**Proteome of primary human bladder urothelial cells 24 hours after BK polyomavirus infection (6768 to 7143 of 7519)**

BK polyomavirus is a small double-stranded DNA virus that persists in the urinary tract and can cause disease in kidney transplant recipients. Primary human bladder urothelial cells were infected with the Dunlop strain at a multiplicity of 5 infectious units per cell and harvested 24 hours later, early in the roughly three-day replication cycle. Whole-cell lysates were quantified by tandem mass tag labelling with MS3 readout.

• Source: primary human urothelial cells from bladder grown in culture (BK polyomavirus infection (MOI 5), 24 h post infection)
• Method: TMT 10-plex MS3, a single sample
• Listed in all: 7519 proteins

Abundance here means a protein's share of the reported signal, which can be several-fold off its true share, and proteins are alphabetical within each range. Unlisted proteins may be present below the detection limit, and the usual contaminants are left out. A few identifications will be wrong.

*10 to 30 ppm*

| gene | name |
| --- | --- |
| ABCB4 | Phosphatidylcholine translocator ABCB4 |
| ABCC8 | ATP-binding cassette sub-family C member 8 |
| ABCD1 | ATP-binding cassette sub-family D member 1 |
| ABHD2 | Monoacylglycerol lipase ABHD2 |
| ACSL6 | Long-chain-fatty-acid--CoA ligase 6 |
| ACSS3 | Acyl-CoA synthetase short-chain family member 3, mitochondrial |
| ADCY3 | Adenylate cyclase type 3 |
| AGAP3 | Arf-GAP with GTPase, ANK repeat and PH domain-containing protein 3 |
| AIFM2 | Ferroptosis suppressor protein 1 |
| AKT3 | RAC-gamma serine/threonine-protein kinase |
| ALKBH1 | Nucleic acid dioxygenase ALKBH1 |
| AMBRA1 | Activating molecule in BECN1-regulated autophagy protein 1 |
| ANKRD2 | Ankyrin repeat domain-containing protein 2 |
| ANKRD44 | Serine/threonine-protein phosphatase 6 regulatory ankyrin repeat subunit B |
| AP1S3 | AP-1 complex subunit sigma-3 |
| APLF | Aprataxin and PNK-like factor |
| ARHGAP22 | Rho GTPase-activating protein 22 |
| ARL13B | ADP-ribosylation factor-like protein 13B |
| ARSD | Arylsulfatase D |
| ATF6B | Cyclic AMP-dependent transcription factor ATF-6 beta |
| ATF7 | Cyclic AMP-dependent transcription factor ATF-7 |
| ATG101 | Autophagy-related protein 101 |
| ATG4C | Cysteine protease ATG4C |
| ATP5F1E | ATP synthase F(1) complex subunit epsilon, mitochondrial |
| ATP8A1 | Phospholipid-transporting ATPase IA |
| ATP9A | Probable phospholipid-transporting ATPase IIA |
| ATXN7L3 | Ataxin-7-like protein 3 |
| B3GALT6 | Beta-1,3-galactosyltransferase 6 |
| BBS4 | BBSome complex member BBS4 |
| BIRC5 | Baculoviral IAP repeat-containing protein 5 |
| BMAL2 | Basic helix-loop-helix ARNT-like protein 2 |
| BORCS7 | BLOC-1-related complex subunit 7 |
| BRF1 | Transcription factor IIIB 90 kDa subunit |
| BRMS1L | Breast cancer metastasis-suppressor 1-like protein |
| BTN3A3 | Butyrophilin subfamily 3 member A3 |
| C12orf60 | Uncharacterized protein C12orf60 |
| C18orf32 | UPF0729 protein C18orf32 |
| C6orf47 | Uncharacterized protein C6orf47 |
| CA13 | Carbonic anhydrase 13 |
| CASP8AP2 | CASP8-associated protein 2 |
| CBX2 | Chromobox protein homolog 2 |
| CBX4 | E3 SUMO-protein ligase CBX4 |
| CBX6 | Chromobox protein homolog 6 |
| CBY1 | Protein chibby homolog 1 |
| CCDC127 | Coiled-coil domain-containing protein 127 |
| CCND1 | G1/S-specific cyclin-D1 |
| CD320 | CD320 antigen |
| CDC34 | Ubiquitin-conjugating enzyme E2 R1 |
| CDC42SE1 | CDC42 small effector protein 1 |
| CDCA3 | Cell division cycle-associated protein 3 |
| CDCA7L | Cell division cycle-associated 7-like protein |
| CDK2AP2 | Cyclin-dependent kinase 2-associated protein 2 |
| CDKN1B | Cyclin-dependent kinase inhibitor 1B |
| CEBPD | CCAAT/enhancer-binding protein delta |
| CEP63 | Centrosomal protein of 63 kDa |
| CHRD | Chordin |
| CKS1B | Cyclin-dependent kinases regulatory subunit 1 |
| CMC4 | Cx9C motif-containing protein 4 |
| CNNM3 | Metal transporter CNNM3 |
| CNTNAP3 | Contactin-associated protein-like 3 |
| COA3 | Cytochrome c oxidase assembly factor 3 homolog, mitochondrial |
| COA5 | Cytochrome c oxidase assembly factor 5 |
| COL18A1 | Collagen alpha-1(XVIII) chain |
| COL1A1 | Collagen alpha-1(I) chain |
| COL4A1 | Collagen alpha-1(IV) chain |
| COMMD8 | COMM domain-containing protein 8 |
| COQ10B | Coenzyme Q-binding protein COQ10 homolog B, mitochondrial |
| COQ5 | 2-methoxy-6-polyprenyl-1,4-benzoquinol methylase, mitochondrial |
| COQ8A | Atypical kinase COQ8A, mitochondrial |
| CRTC1 | CREB-regulated transcription coactivator 1 |
| CSNK1G3 | Casein kinase I isoform gamma-3 |
| CTDSPL | CTD small phosphatase-like protein |
| CTNNBIP1 | Beta-catenin-interacting protein 1 |
| CTSS | Cathepsin S |
| CXCL14 | C-X-C motif chemokine 14 |
| CYBA | Cytochrome b-245 light chain |
| DAPK2 | Death-associated protein kinase 2 |
| DAPP1 | Dual adapter for phosphotyrosine and 3-phosphotyrosine and 3-phosphoinositide |
| DCLRE1C | Protein artemis |
| DDA1 | DET1- and DDB1-associated protein 1 |
| DDHD2 | Triacylglycerol hydrolase DDHD2 |
| DGKQ | Diacylglycerol kinase theta |
| DHRSX | Polyprenol dehydrogenase |
| DLL1 | Delta-like protein 1 |
| DPAGT1 | UDP-N-acetylglucosamine--dolichyl-phosphate N-acetylglucosaminephosphotransferase |
| DPYS | Dihydropyrimidinase |
| DSN1 | Kinetochore-associated protein DSN1 homolog |
| DUSP14 | Dual specificity protein phosphatase 14 |
| DYNLT3 | Dynein light chain Tctex-type 3 |
| E2F4 | Transcription factor E2F4 |
| EEF1AKMT1 | EEF1A lysine methyltransferase 1 |
| EGR1 | Early growth response protein 1 |
| ELF2 | ETS-related transcription factor Elf-2 |
| ELP6 | Elongator complex protein 6 |
| EMC6 | ER membrane protein complex subunit 6 |
| EML1 | Echinoderm microtubule-associated protein-like 1 |
| ENTPD4 | Ectonucleoside triphosphate diphosphohydrolase 4 |
| ERCC5 | DNA excision repair protein ERCC-5 |
| ERCC8 | DNA excision repair protein ERCC-8 |
| ERICH5 | Glutamate-rich protein 5 |
| ESCO1 | N-acetyltransferase ESCO1 |
| EXPH5 | Exophilin-5 |
| F8 | Coagulation factor VIII |
| FAM133B | Protein FAM133B |
| FAM171A1 | Protein FAM171A1 |
| FAM3A | Protein FAM3A |
| FAT3 | Protocadherin Fat 3 |
| FBXL19 | F-box/LRR-repeat protein 19 |
| FERMT3 | Fermitin family homolog 3 |
| FMC1 | Protein FMC1 homolog |
| FST | Follistatin |
| FUT11 | GDP-fucose protein O-fucosyltransferase 4 |
| FZD1 | Frizzled-1 |
| GALNT13 | Polypeptide N-acetylgalactosaminyltransferase 13 |
| GAMT | Guanidinoacetate N-methyltransferase |
| GAS2L1 | GAS2-like protein 1 |
| GDE1 | Glycerophosphodiester phosphodiesterase 1 |
| GEN1 | Flap endonuclease GEN homolog 1 |
| GGCX | Vitamin K-dependent gamma-carboxylase |
| GGNBP2 | Gametogenetin-binding protein 2 |
| GLB1L | Beta-galactosidase-1-like protein |
| GLRX | Glutaredoxin-1 |
| GPATCH2 | G patch domain-containing protein 2 |
| GPRIN3 | G protein-regulated inducer of neurite outgrowth 3 |
| GSE1 | Genetic suppressor element 1 |
| GSKIP | GSK3B-interacting protein |
| GTPBP3 | 5-taurinomethyluridine-[tRNA] synthase subunit GTPB3, mitochondrial |
| H3C15 | Histone H3.2 |
| HAX1 | HCLS1-associated protein X-1 |
| HDAC8 | Histone deacetylase 8 |
| HDGFL3 | Hepatoma-derived growth factor-related protein 3 |
| HJURP | Holliday junction recognition protein |
| HMGN2 | Non-histone chromosomal protein HMG-17 |
| IBA57 | Iron-sulfur cluster assembly factor IBA57, mitochondrial |
| IER5 | Immediate early response gene 5 protein |
| IFNGR1 | Interferon gamma receptor 1 |
| IFT25 | Intraflagellar transport protein 25 homolog |
| IFT46 | Intraflagellar transport protein 46 homolog |
| IFT57 | Intraflagellar transport protein 57 homolog |
| IFT80 | Intraflagellar transport protein 80 homolog |
| IGFBP3 | Insulin-like growth factor-binding protein 3 |
| IMPA2 | Inositol monophosphatase 2 |
| ING1 | Inhibitor of growth protein 1 |
| ITGB1BP1 | Integrin beta-1-binding protein 1 |
| ITPKA | Inositol-trisphosphate 3-kinase A |
| JADE3 | Protein Jade-3 |
| JAK2 | Tyrosine-protein kinase JAK2 |
| KANSL2 | KAT8 regulatory NSL complex subunit 2 |
| KANSL3 | KAT8 regulatory NSL complex subunit 3 |
| KBTBD4 | Kelch repeat and BTB domain-containing protein 4 |
| KCTD14 | BTB/POZ domain-containing protein KCTD14 |
| KDF1 | Keratinocyte differentiation factor 1 |
| KIAA0232 | Uncharacterized protein KIAA0232 |
| KIF18B | Kinesin-like protein KIF18B |
| KITLG | Kit ligand |
| KLHL22 | Kelch-like protein 22 |
| KLK6 | Kallikrein-6 |
| KMT2B | Histone-lysine N-methyltransferase 2B |
| KMT5B | Histone-lysine N-methyltransferase KMT5B |
| L3HYPDH | Trans-3-hydroxy-L-proline dehydratase |
| LAMB2 | Laminin subunit beta-2 |
| LCOR | Ligand-dependent corepressor |
| LENG9 | Leukocyte receptor cluster member 9 |
| LIAS | Lipoyl synthase, mitochondrial |
| LIPE | Hormone-sensitive lipase |
| LMTK2 | Serine/threonine-protein kinase LMTK2 |
| LPCAT3 | Lysophospholipid acyltransferase 5 |
| LPIN2 | Phosphatidate phosphatase LPIN2 |
| LRP11 | Low-density lipoprotein receptor-related protein 11 |
| LSM14B | Protein LSM14 homolog B |
| LYRM4 | LYR motif-containing protein 4 |
| MAN1A1 | Mannosyl-oligosaccharide 1,2-alpha-mannosidase IA |
| MANEA | Glycoprotein endo-alpha-1,2-mannosidase |
| MAP1LC3A | Microtubule-associated protein 1 light chain 3 alpha |
| MAP2K6 | Dual specificity mitogen-activated protein kinase kinase 6 |
| MARCHF7 | E3 ubiquitin-protein ligase MARCHF7 |
| MBD3 | Methyl-CpG-binding domain protein 3 |
| MECOM | Histone-lysine N-methyltransferase MECOM |
| METTL9 | Protein-L-histidine N-pros-methyltransferase |
| MGRN1 | E3 ubiquitin-protein ligase MGRN1 |
| MIER2 | Mesoderm induction early response protein 2 |
| MIPOL1 | Mirror-image polydactyly gene 1 protein |
| MISP3 | Uncharacterized protein MISP3 |
| MITD1 | MIT domain-containing protein 1 |
| MLLT10 | Protein AF-10 |
| MLST8 | Target of rapamycin complex subunit LST8 |
| MLX | Max-like protein X |
| MND1 | Meiotic nuclear division protein 1 homolog |
| MORC4 | MORC family CW-type zinc finger protein 4 |
| MRAS | Ras-related protein M-Ras |
| MSL1 | Male-specific lethal 1 homolog |
| MTCL3 | Microtubule cross-linking factor 3 |
| MTF2 | Metal-response element-binding transcription factor 2 |
| MTFR2 | Mitochondrial fission regulator 2 |
| MTRF1 | Peptide chain release factor 1, mitochondrial |
| MZT1 | Mitotic-spindle organizing protein 1 |
| NAA20 | N-alpha-acetyltransferase 20 |
| NAT14 | Probable N-acetyltransferase 14 |
| NAV2 | Neuron navigator 2 |
| NCAPH2 | Condensin-2 complex subunit H2 |
| NDUFAF1 | Complex I intermediate-associated protein 30, mitochondrial |
| NDUFAF3 | NADH dehydrogenase [ubiquinone] 1 alpha subcomplex assembly factor 3 |
| NDUFAF6 | NADH dehydrogenase (ubiquinone) complex I, assembly factor 6 |
| NDUFB3 | NADH dehydrogenase [ubiquinone] 1 beta subcomplex subunit 3 |
| NEO1 | Neogenin |
| NEU1 | Sialidase-1 |
| NID2 | Nidogen-2 |
| NOCT | Nocturnin |
| NOSTRIN | Nostrin |
| NPDC1 | Neural proliferation differentiation and control protein 1 |
| NPRL3 | GATOR1 complex protein NPRL3 |
| NR1H3 | Oxysterols receptor LXR-alpha |
| NR2F6 | Nuclear receptor subfamily 2 group F member 6 |
| NRM | Nurim |
| NUDT3 | Diphosphoinositol polyphosphate phosphohydrolase 1 |
| NUMBL | Numb-like protein |
| OSTC | Oligosaccharyltransferase complex subunit OSTC |
| PALMD | Palmdelphin |
| PARL | Presenilin-associated rhomboid-like protein, mitochondrial |
| PAX8 | Paired box protein Pax-8 |
| PCBD2 | Pterin-4-alpha-carbinolamine dehydratase 2 |
| PCGF6 | Polycomb group RING finger protein 6 |
| PCMTD1 | Protein-L-isoaspartate O-methyltransferase domain-containing protein 1 |
| PDE6D | Retinal rod rhodopsin-sensitive cGMP 3',5'-cyclic phosphodiesterase subunit delta |
| PFDN1 | Prefoldin subunit 1 |
| PHACTR2 | Phosphatase and actin regulator 2 |
| PHF8 | Histone lysine demethylase PHF8 |
| PHLDA2 | Pleckstrin homology-like domain family A member 2 |
| PLA2G4F | Cytosolic phospholipase A2 zeta |
| PLAT | Tissue-type plasminogen activator |
| PLCH1 | 1-phosphatidylinositol 4,5-bisphosphate phosphodiesterase eta-1 |
| PLEKHH2 | Pleckstrin homology domain-containing family H member 2 |
| PM20D2 | Xaa-Arg dipeptidase |
| PNMA1 | Paraneoplastic antigen Ma1 |
| POLD4 | DNA polymerase delta subunit 4 |
| POLH | DNA polymerase eta |
| POLR1H | DNA-directed RNA polymerase I subunit RPA12 |
| PPP1R16A | Protein phosphatase 1 regulatory subunit 16A |
| PPP1R3G | Protein phosphatase 1 regulatory subunit 3G |
| PPP2CB | Serine/threonine-protein phosphatase 2A catalytic subunit beta isoform |
| PRNP | Major prion protein |
| PRPH | Peripherin |
| PSEN1 | Presenilin-1 |
| PSMC3IP | Homologous-pairing protein 2 homolog |
| QPCTL | Glutaminyl-peptide cyclotransferase-like protein |
| R3HCC1L | Coiled-coil domain-containing protein R3HCC1L |
| R3HDM1 | R3H domain-containing protein 1 |
| RAB28 | Ras-related protein Rab-28 |
| RABL2A | Rab-like protein 2A |
| RAD51D | DNA repair protein RAD51 homolog 4 |
| RAMAC | RNA guanine-N7 methyltransferase activating subunit |
| RANGRF | Ran guanine nucleotide release factor |
| RARA | Retinoic acid receptor alpha |
| RASSF3 | Ras association domain-containing protein 3 |
| RBMXL1 | RNA binding motif protein, X-linked-like-1 |
| RERE | Arginine-glutamic acid dipeptide repeats protein |
| RFLNB | Refilin-B |
| RHBDD1 | Rhomboid-related protein 4 |
| RHBDF1 | Inactive rhomboid protein 1 |
| RIC1 | Guanine nucleotide exchange factor subunit RIC1 |
| RIOX1 | Ribosomal oxygenase 1 |
| RIOX2 | Ribosomal oxygenase 2 |
| RMI1 | RecQ-mediated genome instability protein 1 |
| RNASEH1 | Ribonuclease H1 |
| RNASEH2B | Ribonuclease H2 subunit B |
| RNASEH2C | Ribonuclease H2 subunit C |
| RNF126 | E3 ubiquitin-protein ligase RNF126 |
| RNF141 | RING finger protein 141 |
| RNF168 | E3 ubiquitin-protein ligase RNF168 |
| RNF185 | E3 ubiquitin-protein ligase RNF185 |
| RNF220 | E3 ubiquitin-protein ligase RNF220 |
| RNF34 | E3 ubiquitin-protein ligase RNF34 |
| RPL36AL | Ribosomal protein eL42-like |
| RRAD | GTP-binding protein RAD |
| RSL24D1 | Probable ribosome biogenesis protein RLP24 |
| RTTN | Rotatin |
| RWDD4 | RWD domain-containing protein 4 |
| SAMD4A | Protein Smaug homolog 1 |
| SCOC | Short coiled-coil protein |
| SDHAF4 | Succinate dehydrogenase assembly factor 4, mitochondrial |
| SEL1L3 | Protein sel-1 homolog 3 |
| SENP8 | Sentrin-specific protease 8 |
| SEZ6L2 | Seizure 6-like protein 2 |
| SGMS2 | Phosphatidylcholine:ceramide cholinephosphotransferase 2 |
| SGO1 | Shugoshin 1 |
| SHB | SH2 domain-containing adapter protein B |
| SKI | Ski oncogene |
| SKIL | Ski-like protein |
| SLC2A3 | Solute carrier family 2, facilitated glucose transporter member 3 |
| SLC35B3 | Adenosine 3'-phospho 5'-phosphosulfate transporter 2 |
| SLC35E1 | Solute carrier family 35 member E1 |
| SLC9A9 | Sodium/hydrogen exchanger 9 |
| SLCO4A1 | Solute carrier organic anion transporter family member 4A1 |
| SMAD5 | Mothers against decapentaplegic homolog 5 |
| SNAP91 | Clathrin coat assembly protein AP180 |
| SNAPC1 | snRNA-activating protein complex subunit 1 |
| SNAPC3 | snRNA-activating protein complex subunit 3 |
| SNRNP35 | U11/U12 small nuclear ribonucleoprotein 35 kDa protein |
| SNX19 | Sorting nexin-19 |
| SNX29 | Sorting nexin-29 |
| SOWAHB | Ankyrin repeat domain-containing protein SOWAHB |
| SPAST | Spastin |
| SPINK5 | Serine protease inhibitor Kazal-type 5 |
| SPINK7 | Serine protease inhibitor Kazal-type 7 |
| SREK1IP1 | Protein SREK1IP1 |
| SSR3 | Translocon-associated protein subunit gamma |
| ST3GAL4 | CMP-N-acetylneuraminate-beta-galactosamide-alpha-2,3-sialyltransferase 4 |
| ST7 | Suppressor of tumorigenicity 7 protein |
| STARD3 | StAR-related lipid transfer protein 3 |
| STS | Steryl-sulfatase |
| SUMF1 | Formylglycine-generating enzyme |
| SUPT20H | Transcription factor SPT20 homolog |
| SURF1 | Surfeit locus protein 1 |
| SYF2 | Pre-mRNA-splicing factor SYF2 |
| SYVN1 | E3 ubiquitin-protein ligase synoviolin |
| SZRD1 | SUZ RNA-binding domain-containing |
| TAF10 | Transcription initiation factor TFIID subunit 10 |
| TAF1B | TATA box-binding protein-associated factor RNA polymerase I subunit B |
| TAF5 | Transcription initiation factor TFIID subunit 5 |
| TANGO2 | Transport and Golgi organization protein 2 homolog |
| TATDN2 | 3'-5' RNA nuclease TATDN2 |
| TCEA3 | Transcription elongation factor A protein 3 |
| TCF12 | Transcription factor 12 |
| TFAP2B | Transcription factor AP-2-beta |
| THEM4 | Acyl-coenzyme A thioesterase THEM4 |
| THEMIS2 | Protein THEMIS2 |
| TIAM1 | Rho guanine nucleotide exchange factor TIAM1 |
| TIMM22 | Mitochondrial import inner membrane translocase subunit Tim22 |
| TIMM29 | Mitochondrial import inner membrane translocase subunit Tim29 |
| TIPIN | TIMELESS-interacting protein |
| TLL1 | Tolloid-like protein 1 |
| TMEM115 | Transmembrane protein 115 |
| TMEM160 | Transmembrane protein 160 |
| TMEM19 | Transmembrane protein 19 |
| TMEM59 | Transmembrane protein 59 |
| TMT1A | Thiol S-methyltransferase TMT1A |
| TMUB1 | Transmembrane and ubiquitin-like domain-containing protein 1 |
| TMUB2 | Transmembrane and ubiquitin-like domain-containing protein 2 |
| TNS2 | Tensin-2 |
| TOPORS | E3 ubiquitin-protein ligase Topors |
| TPPP | Tubulin polymerization-promoting protein |
| TRERF1 | Breast cancer anti-estrogen resistance 2 |
| TSC22D4 | TSC22 domain family protein 4 |
| TSPAN9 | Tetraspanin-9 |
| TTC19 | Tetratricopeptide repeat protein 19, mitochondrial |
| TTC7A | Tetratricopeptide repeat protein 7A |
| TTC8 | Tetratricopeptide repeat protein 8 |
| TUBE1 | Tubulin epsilon chain |
| TWNK | Twinkle mtDNA helicase |
| UBE2E1 | Ubiquitin-conjugating enzyme E2 E1 |
| UBE2E3 | Ubiquitin-conjugating enzyme E2 E3 |
| UGT1A9 | UDP-glucuronosyltransferase 1A9 |
| ULBP3 | UL16-binding protein 3 |
| UNC93B1 | Protein unc-93 homolog B1 |
| UNG | Uracil-DNA glycosylase |
| USP12 | Ubiquitin carboxyl-terminal hydrolase 12 |
| USP38 | Ubiquitin carboxyl-terminal hydrolase 38 |
| USP53 | Ubiquitin carboxyl-terminal hydrolase 53 |
| VPS28 | Vacuolar protein sorting-associated protein 28 homolog |
| VPS54 | Vacuolar protein sorting-associated protein 54 |
| WDTC1 | WD and tetratricopeptide repeats protein 1 |
| WIPF1 | WAS/WASL-interacting protein family member 1 |
| WRAP53 | Telomerase Cajal body protein 1 |
| ZBTB1 | Zinc finger and BTB domain-containing protein 1 |
| ZBTB9 | Zinc finger and BTB domain-containing protein 9 |
| ZC3H6 | Zinc finger CCCH domain-containing protein 6 |
| ZDHHC17 | Palmitoyltransferase ZDHHC17 |
| ZDHHC2 | Palmitoyltransferase ZDHHC2 |
| ZFAND5 | AN1-type zinc finger protein 5 |
| ZHX1 | Zinc fingers and homeoboxes protein 1 |
| ZNF264 | Zinc finger protein 264 |
| ZNF28 | Zinc finger protein 28 |
| ZNF503 | Zinc finger protein 503 |
| ZNF516 | Zinc finger protein 516 |
| ZNF740 | Zinc finger protein 740 |
| ZNF770 | Zinc finger protein 770 |